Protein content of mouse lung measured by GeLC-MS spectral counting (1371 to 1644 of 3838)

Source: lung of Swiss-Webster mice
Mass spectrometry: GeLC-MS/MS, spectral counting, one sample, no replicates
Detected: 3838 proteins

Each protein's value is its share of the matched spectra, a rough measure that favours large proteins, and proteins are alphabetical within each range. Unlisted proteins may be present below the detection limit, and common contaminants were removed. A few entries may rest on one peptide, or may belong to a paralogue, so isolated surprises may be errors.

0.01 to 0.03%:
UPF0404 protein C11orf59 homolog (2400001E08Rik) [IPI00315187]; Arylacetamide deacetylase-like 1 (Aadacl1) [IPI00403586]; Medium-chain specific acyl-CoA dehydrogenase, mitochondrial (Acadm) [P45952]; Short-chain specific acyl-CoA dehydrogenase, mitochondrial (Acads) [Q07417]; Gamma-adducin (Add3) [Q9QYB5]; Arf-GAP domain and FG repeat-containing protein 1 (Agfg1) [Q8K2K6]; Activator of 90 kDa heat shock protein ATPase homolog 1 (Ahsa1) [Q8BK64]; Aminoacyl tRNA synthase complex-interacting multifunctional protein 2 (Aimp2) [Q8R010].
A kinase (PRKA) anchor protein 2 isoform 2 (Akap2) [IPI00336504]; Aldehyde dehydrogenase family 3 member A2 (Aldh3a2) [P47740]; Alpha-aminoadipic semialdehyde dehydrogenase (Aldh7a1) [Q9DBF1]; 4-trimethylaminobutyraldehyde dehydrogenase (Aldh9a1) [Q9JLJ2]; Anoctamin-6 (Ano6) [Q6P9J9]; Acidic leucine-rich nuclear phosphoprotein 32 family member B (Anp32b) [Q9EST5]; Annexin A7 (Anxa7) [Q07076]; AP-1 complex subunit mu-1 (Ap1m1) [P35585].
Apoptosis inhibitor 5 (Api5) [O35841]; Aquaporin-1 (Aqp1) [Q02013]; Aquaporin-5 (Aqp5) [Q9WTY4]; Rho GTPase-activating protein 5 (Arhgap5) [P97393]; Rho guanine nucleotide exchange factor 18 (Arhgef18) [Q6P9R4]; Rho guanine nucleotide exchange factor 7 (Arhgef7) [Q9ES28]; ADP-ribosylation factor-like protein 3 (Arl3) [Q9WUL7]; Actin-related protein 2/3 complex subunit 1A (Arpc1a) [Q9R0Q6].
Arsenical pump-driving ATPase (Asna1) [IPI00624501]; Sodium/potassium-transporting ATPase subunit beta-3 (Atp1b3) [P97370]; V-type proton ATPase subunit H (Atp6v1h) [Q8BVE3]; hypothetical protein LOC269700 isoform 1 (AU042671) [IPI00762814]; Large proline-rich protein BAT2 (Bat2) [IPI00380722]; Branched-chain-amino-acid aminotransferase, mitochondrial (Bcat2) [O35855]; Protein bicaudal D homolog 2 (Bicd2) [Q921C5]; Serine hydrolase BPHL (Bphl) [Q8R164].
3'(2'),5'-bisphosphate nucleotidase 1 (Bpnt1) [Q9Z0S1]; Transcription factor BTF3 homolog 4 (Btf3l4) [Q9CQH7]; Calcium-binding protein 39-like (Cab39l) [Q9DB16]; Putative uncharacterized protein (Car4) [IPI00134476]; Caspase-6 (Casp6) [O08738]; Carbonyl reductase [NADPH] 3 (Cbr3) [Q8K354]; Chromobox protein homolog 1 (Cbx1) [P83917]; PAT complex subunit CCDC47 (Ccdc47) [Q9D024].
CD9 antigen (Cd9) [P40240]; Cofilin-2 (Cfl2) [P45591]; C-type lectin domain family 14 member A (Clec14a) [Q8VCP9]; Clathrin interactor 1 (Clint1) [Q99KN9]; Clusterin (Clu) [Q06890]; Protein canopy homolog 2 (Cnpy2) [Q9QXT0]; Collagen alpha-1(I) chain (Col1a1) [P11087]; Collagen alpha-2(VI) chain (Col6a2) [Q02788].
Coatomer subunit gamma-2 (Copg2) [Q9QXK3]; COP9 signalosome complex subunit 4 (Cops4) [O88544]; COP9 signalosome complex subunit 5 (Cops5) [O35864]; Coronin-1A (Coro1a) [O89053]; Coronin-1C (Coro1c) [Q9WUM4]; Carnitine O-acetyltransferase (Crat) [P47934]; Crk-like protein (Crkl) [P47941]; Quinone oxidoreductase (Cryz) [P47199].
CTTNBP2 N-terminal-like protein (Cttnbp2nl) [Q99LJ0]; Cullin-1 (Cul1) [Q9WTX6]; Cytochrome b5 (Cyb5) [IPI00230113]; Cytoglobin (Cygb) [Q9CX80]; Cytochrome P450 2S1 (Cyp2s1) [Q9DBX6]; Disabled homolog 2-interacting protein (Dab2ip) [Q3UHC7]; Lipoamide acyltransferase component of branched-chain alpha-keto acid dehydrogenase complex, mitochondrial (Dbt) [P53395]; Dynactin subunit 3 (Dctn3) [Q9Z0Y1].
Dynactin subunit 4 (Dctn4) [Q8CBY8]; ATP-dependent RNA helicase DDX42 (Ddx42) [Q810A7]; Dehydrogenase/reductase SDR family member 7 (Dhrs7) [Q9CXR1]; ATP-dependent RNA helicase DHX30 (Dhx30) [Q99PU8]; DmX-like protein 1 (Dmxl1) [Q6PNC0]; DnaJ homolog subfamily C member 10 (Dnajc10) [Q9DC23]; DnaJ homolog subfamily C member 5 (Dnajc5) [P60904]; DnaJ homolog subfamily C member 8 (Dnajc8) [Q6NZB0].
DNA (cytosine-5)-methyltransferase 1 (Dnmt1) [P13864]; Cytoplasmic dynein 2 heavy chain 1 (Dync2h1) [Q45VK7]; Dynein light chain 1, cytoplasmic (Dynll1) [P63168]; Delta(3,5)-Delta(2,4)-dienoyl-CoA isomerase, mitochondrial (Ech1) [O35459]; EGF-containing fibulin-like extracellular matrix protein 1 (Efemp1) [Q8BPB5]; EH domain-containing protein 3 (Ehd3) [Q9QXY6]; Eukaryotic translation initiation factor 2 subunit 3, X-linked (Eif2s3x) [Q9Z0N1]; Eukaryotic translation initiation factor 3 subunit H (Eif3h) [Q91WK2].
Eukaryotic translation initiation factor 4H (Eif4h) [Q9WUK2]; Elastin (Eln) [P54320]; Erlin-2 (Erlin2) [Q8BFZ9]; Exocyst complex component 5 (Exoc5) [Q3TPX4]; Coagulation factor XIII A chain (F13a1) [Q8BH61]; Fatty acid-binding protein, heart (Fabp3) [P11404]; Protein FAM162A (Fam162a) [Q9D6U8]; Protein FAM49A (Fam49a) [IPI00222044].
Filamin-binding LIM protein 1 (Fblim1) [Q71FD7]; Peptidyl-prolyl cis-trans isomerase FKBP10 (Fkbp10) [Q61576]; Peptidyl-prolyl cis-trans isomerase FKBP3 (Fkbp3) [Q62446]; Formin-like protein 1 (Fmnl1) [Q9JL26]; Galactokinase (Galk1) [Q9R0N0]; Protein NipSnap homolog 2 (Gbas) [IPI00115827]; Guanylate-binding protein 2 (Gbp2) [Q9Z0E6]; Glutamine--fructose-6-phosphate aminotransferase [isomerizing] 1 (Gfpt1) [P47856].
PDZ domain-containing protein GIPC2 (Gipc2) [Q9Z2H7]; Glutaminase kidney isoform, mitochondrial (Gls) [D3Z7P3]; similar to ribosomal protein S8 isoform 1 (Gm5121) [IPI00274175]; similar to Rps15a protein (Gm7263) [IPI00113394]; Prostaglandin E synthase 3 (Gm9769) [IPI00127989]; similar to G protein pathway suppressor 1 (Gm9816) [IPI00467796]; Guanine nucleotide-binding protein subunit alpha-13 (Gna13) [P27601]; Guanine nucleotide-binding protein G(i) subunit alpha-3 (Gnai3) [Q9DC51].
Guanine nucleotide-binding protein G(q) subunit alpha (Gnaq) [P21279]; Phospholipid hydroperoxide glutathione peroxidase GPX4 (Gpx4) [O70325]; Glucocorticoid receptor DNA-binding factor 1 (Grlf1) [IPI00480321]; Glutathione S-transferase P 1 (Gstp1) [P19157]; Glycogen [starch] synthase, muscle (Gys1) [Q9Z1E4]; Histidyl-tRNA synthetase, cytoplasmic (Hars) [IPI00116991]; Haloacid dehalogenase-like hydrolase domain-containing protein 2 (Hdhd2) [Q3UGR5]; Probable E3 ubiquitin-protein ligase HERC4 (Herc4) [Q6PAV2].
Hexokinase-2 (Hk2) [O08528]; Heterogeneous nuclear ribonucleoproteins C1/C2 (Hnrnpc) [Q9Z204]; Neuron-specific calcium-binding protein hippocalcin (Hpca) [P84075]; Heat shock protein beta-6 (Hspb6) [Q5EBG6]; Putative uncharacterized protein (Ifi47) [IPI00123570]; Interleukin-6 receptor subunit beta (Il6st) [Q00560]; 25 kDa protein (IPI00134378); 84 kDa protein (IPI00875321).
IQ motif containing GTPase activating protein 3 (Iqgap3) [IPI00124412]; Ubiquitin-like protein ISG15 (Isg15) [Q64339]; Inositol-3-phosphate synthase 1 (Isyna1) [Q9JHU9]; Intersectin-2 (Itsn2) [Q9Z0R6]; KN motif and ankyrin repeat domain-containing protein 4 (Kank4) [Q6P9J5]; Vascular endothelial growth factor receptor 2 (Kdr) [P35918]; Kinesin heavy chain isoform 5A (Kif5a) [P33175]; GTPase KRas (Kras) [P32883].
Laminin subunit beta-2 (Lamb2) [Q61292]; Legumain (Lgmn) [O89017]; Vesicular integral-membrane protein VIP36 (Lman2) [Q9DBH5]; LIM and cysteine-rich domains protein 1 (Lmcd1) [Q8VEE1]; Lamin-B1 (Lmnb1) [P14733]; similar to Chain L, Structural Basis Of Antigen Mimicry In A Clinically Relevant Melanoma Antigen System isoform 1 (LOC100047628) [IPI00406213]; Alpha-2-macroglobulin receptor-associated protein (Lrpap1) [P55302]; Latent-transforming growth factor beta-binding protein 2 (Ltbp2) [O08999].
Protein LZIC (Lzic) [Q8K3C3]; Dual specificity mitogen-activated protein kinase kinase 3 (Map2k3) [O09110]; Microtubule-associated protein RP/EB family member 2 (Mapre2) [Q8R001]; Matrin-3 (Matr3) [Q8K310]; 60S ribosomal protein L22 (mCG_130059) [IPI00222546]; DNA replication licensing factor MCM3 (Mcm3) [P25206]; DNA replication licensing factor MCM4 (Mcm4) [P49717]; DNA replication licensing factor MCM7 (Mcm7) [Q61881].
Monoglyceride lipase (Mgll) [O35678]; Malectin (Mlec) [Q6ZQI3]; Mps one binder kinase activator-like 3 (Mobkl3) [IPI00420832]; Myotrophin (Mtpn) [P62774]; Nicastrin (Ncstn) [P57716]; NADH dehydrogenase [ubiquinone] 1 alpha subcomplex subunit 12 (Ndufa12) [Q7TMF3]; NADH dehydrogenase [ubiquinone] 1 alpha subcomplex subunit 13 (Ndufa13) [Q9ERS2]; NADH dehydrogenase [ubiquinone] 1 beta subcomplex subunit 6 (Ndufb6) [Q3UIU2].
NADH dehydrogenase [ubiquinone] 1 beta subcomplex subunit 8, mitochondrial (Ndufb8) [Q9D6J5]; NADH dehydrogenase [ubiquinone] flavoprotein 1, mitochondrial (Ndufv1) [Q91YT0]; NADH dehydrogenase [ubiquinone] flavoprotein 2, mitochondrial (Ndufv2) [Q9D6J6]; Protein NipSnap homolog 3A (Nipsnap3a) [IPI00132444]; Nucleoside diphosphate kinase 3 (Nme3) [Q9WV85]; Nuclear protein localization protein 4 homolog (Nploc4) [P60670]; Neuroplastin (Nptn) [P97300]; Neuronal cell adhesion molecule (Nrcam) [Q810U4].
Nucleosome-binding protein 1 (Nsbp1) [IPI00311626]; 5'(3')-deoxyribonucleotidase, cytosolic type (Nt5c) [Q9JM14]; Cytosolic purine 5'-nucleotidase (Nt5c2) [Q3V1L4]; Nuclear migration protein nudC (Nudc) [O35685]; nucleoporin 205 (Nup205) [IPI00929832]; Serine/threonine-protein kinase OSR1 (Oxsr1) [Q6P9R2]; Prolyl 4-hydroxylase subunit alpha-1 (P4ha1) [Q60715]; Programmed cell death protein 10 (Pdcd10) [Q8VE70].
Programmed cell death protein 6 (Pdcd6) [P12815]; Protein disulfide-isomerase A5 (Pdia5) [Q921X9]; PDZ and LIM domain protein 2 (Pdlim2) [Q8R1G6]; Pyridoxal kinase (Pdxk) [Q8K183]; Membrane-associated progesterone receptor component 2 (Pgrmc2) [Q80UU9]; Phosphatidylinositol 3-kinase catalytic subunit type 3 (Pik3c3) [Q6PF93]; Phosphatidylinositol transfer protein beta isoform (Pitpnb) [P53811]; Presequence protease, mitochondrial (Pitrm1) [Q8K411].
Plcb4 [IPI00625848]; Procollagen-lysine,2-oxoglutarate 5-dioxygenase 1 (Plod1) [Q9R0E2]; Pancreatic triacylglycerol lipase (Pnlip) [Q6P8U6]; Serum paraoxonase/arylesterase 2 (Pon2) [Q62086]; Inorganic pyrophosphatase 2, mitochondrial (Ppa2) [Q91VM9]; Protein phosphatase 2, regulatory subunit B (B56), delta isoform, isoform CRA_a (Ppp2r5d) [IPI00380331]; Calcineurin subunit B type 1 (Ppp3r1) [Q63810]; Protein kinase C delta type (Prkcd) [P28867].
Proline synthetase co-transcribed bacterial homolog protein (Prosc) [IPI00131548]; Proteasome subunit alpha type-8 (Psma8) [Q9CWH6]; Proteasome subunit beta type-9 (Psmb9) [IPI00309379]; 26S proteasome non-ATPase regulatory subunit 14 (Psmd14) [O35593]; 26S proteasome non-ATPase regulatory subunit 5 (Psmd5) [Q8BJY1]; Prostaglandin reductase 1 (Ptgr1) [Q91YR9]; Tyrosine-protein phosphatase non-receptor type 12 (Ptpn12) [P35831]; Receptor-type tyrosine-protein phosphatase beta (Ptprb) [B2RU80].
Peroxidasin homolog (Pxdn) [Q3UQ28]; Apoptosis-associated speck-like protein containing a CARD (Pycard) [Q9EPB4]; Ras-related protein Rab-31 (Rab31) [Q921E2]; Ras-related protein Rab-35 (Rab35) [Q6PHN9]; Ras-related protein Rab-3B (Rab3b) [Q9CZT8]; Ras-related protein Rab-5A (Rab5a) [Q9CQD1]; Ras-related protein Rab-8A (Rab8a) [P55258]; UV excision repair protein RAD23 homolog B (Rad23b) [P54728].
GTP-binding nuclear protein Ran, testis-specific isoform (Rasl2-9) [Q61820]; RNA-binding protein 12 (Rbm12) [Q8R4X3]; Reticulocalbin-1 (Rcn1) [Q05186]; Reticulocalbin-3 (Rcn3) [Q8BH97]; Mitochondrial Rho GTPase 1 (Rhot1) [Q8BG51]; Large ribosomal subunit protein eL14 (Rpl14) [Q9CR57]; Large ribosomal subunit protein eL15 (Rpl15) [Q9CZM2]; Large ribosomal subunit protein uL22 (Rpl17) [Q9CPR4].
Large ribosomal subunit protein eL19 (Rpl19) [P84099]; Large ribosomal subunit protein eL30 (Rpl30) [P62889]; Small ribosomal subunit protein uS17 (Rps11) [P62281]; Ryanodine receptor 1 (Ryr1) [E9PZQ0]; Protein S100-A8 (S100a8) [P27005]; Serine/threonine-protein phosphatase 6 regulatory subunit 1 (Saps1) [IPI00380742]; Ribosome maturation protein SBDS (Sbds) [P70122]; Protein scribble homolog (Scrib) [Q80U72].
N-terminal kinase-like protein (Scyl1) [Q9EQC5]; SEC14-like protein 2 (Sec14l2) [Q99J08]; Splicing factor 1 (Sf1) [Q64213]; Splicing factor 3B subunit 1 (Sf3b1) [Q99NB9]; Splicing factor 3B subunit 3 (Sf3b3) [Q921M3]; Small glutamine-rich tetratricopeptide repeat-containing protein alpha (Sgta) [Q8BJU0]; Endophilin-B1 (Sh3glb1) [Q9JK48]; S-phase kinase-associated protein 1 (Skp1a) [IPI00331163].
Monocarboxylate transporter 1 (Slc16a1) [P53986]; Tricarboxylate transport protein, mitochondrial (Slc25a1) [Q8JZU2]; Structural maintenance of chromosomes protein 1A (Smc1a) [Q9CU62]; Structural maintenance of chromosomes protein 2 (Smc2) [Q8CG48]; Structural maintenance of chromosomes protein 3 (Smc3) [Q9CW03]; Synaptosomal-associated protein 23 (Snap23) [O09044]; Alpha-synuclein (Snca) [O55042]; SLIT-ROBO Rho GTPase-activating protein 2 (Srgap2) [Q91Z67].
Spermidine synthase (Srm) [Q64674]; signal recognition particle 72 (Srp72) [IPI00316133]; Lupus La protein homolog (Ssb) [P32067]; Translocon-associated protein subunit delta (Ssr4) [Q62186]; Serine/threonine-protein kinase 10 (Stk10) [O55098]; Dolichyl-diphosphooligosaccharide--protein glycosyltransferase subunit STT3B (Stt3b) [Q3TDQ1]; Syntaxin-binding protein 3 (Stxbp3a) [IPI00624098]; Protein SGT1 homolog (Sugt1) [Q9CX34].
TBC1 domain family member 8B (Tbc1d8b) [A3KGB4]; Transcription elongation factor A protein 1 (Tcea1) [P10711]; Transcription elongation factor B polypeptide 2 (Tceb2) [IPI00131224]; Trk-fused (Tfg) [IPI00880411]; TIP41-like protein (Tiprl) [Q8BH58]; Transmembrane emp24 domain-containing protein 4 (Tmed4) [Q8R1V4]; Protein disulfide-isomerase TMX3 (Tmx3) [Q8BXZ1]; Transportin-3 (Tnpo3) [Q6P2B1].
Putative uncharacterized protein (Tomm70a) [IPI00751137]; Tropomyosin alpha-3 chain (Tpm3) [P21107]; Tumor protein p63-regulated gene 1-like protein (Tprgl) [IPI00120085]; Tumor necrosis factor receptor type 1-associated DEATH domain protein (Tradd) [Q3U0V2]; E3 ubiquitin/ISG15 ligase TRIM25 (Trim25) [Q61510]; GDP-L-fucose synthetase (Tsta3) [IPI00133690]; Tubulin beta-6 chain (Tubb6) [Q922F4]; NEDD8-conjugating enzyme Ubc12 (Ube2m) [P61082].
Ubiquitin-protein ligase E3A (Ube3a) [O08759]; Ubiquitin conjugation factor E4 A (Ube4a) [E9Q735]; E3 ubiquitin-protein ligase UBR2 (Ubr2) [Q6WKZ8]; E3 ubiquitin-protein ligase UBR5 (Ubr5) [Q80TP3]; Uroporphyrinogen decarboxylase (Urod) [P70697]; Ubiquitin carboxyl-terminal hydrolase 25 (Usp25) [P57080]; Protein VAC14 homolog (Vac14) [Q80WQ2]; Vesicle-associated membrane protein 3 (Vamp3) [P63024].
Vascular cell adhesion protein 1 (Vcam1) [P29533]; Vacuolar protein sorting-associated protein 11 homolog (Vps11) [Q91W86]; Vacuolar protein sorting-associated protein 53 homolog (Vps53) [Q8CCB4]; Vitronectin (Vtn) [P29788]; Actin-binding protein WASF2 (Wasf2) [Q8BH43]; WD repeat- and FYVE domain-containing protein 4 (Wdfy4) [E9Q2M9]; Exportin-4 (Xpo4) [Q9ESJ0]; Tyrosyl-tRNA synthetase (Yars) [IPI00314153].
Synaptobrevin homolog YKT6 (Ykt6) [Q9CQW1]; CAAX prenyl protease 1 homolog (Zmpste24) [Q80W54].